## LGMN Legumain in Equus caballus

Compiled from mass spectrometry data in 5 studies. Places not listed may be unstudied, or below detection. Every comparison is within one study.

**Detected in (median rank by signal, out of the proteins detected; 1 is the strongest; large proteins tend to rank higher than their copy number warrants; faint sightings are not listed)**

* seminal plasma [#160 of 550 (1 study)]
* uterine fluid [#140 of 360 (1 study)]
* yolk sac fluid [#420 of 660 (1 study)]
* left atrium [#2300 of 4500 (1 study)]
* left ventricle [#2300 of 3600 (2 studies, 1900 to 2800)]
* right ventricle [#2800 of 4600 (1 study)]
* superficial digital flexor tendon [#2800 of 4600 (1 study)]
* right atrium [#3000 of 4800 (1 study)]